PIH1D1 – PIH1 domain containing 1 in Chlorocebus sabaeus [A0A0D9S3M6]

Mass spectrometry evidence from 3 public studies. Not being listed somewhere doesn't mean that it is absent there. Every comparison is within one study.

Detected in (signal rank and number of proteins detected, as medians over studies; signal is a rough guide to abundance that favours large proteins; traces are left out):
* COS-7 cells; rank 3300 of 7900 (1 study)
* Vero E6 cells (Chlorocebus sabaeus with Severe acute respiratory syndrome coronavirus 2); rank 2100 of 3400 (2 studies, 1300 to 3000)
* Vero E6 cells; rank 2700 of 4000 (1 study)